Danio rerio tagln3a (Tagln3 protein) [A2BEV4]

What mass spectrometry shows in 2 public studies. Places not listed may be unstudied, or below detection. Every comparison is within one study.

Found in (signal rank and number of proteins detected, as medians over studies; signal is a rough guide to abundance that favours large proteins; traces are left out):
tectum and habenula | rank 170 of 720 (1 study)
telencephalon | rank 300 of 700 (1 study)
medulla oblongata | rank 370 of 580 (1 study)
eye | rank 1200 of 2700 (1 study)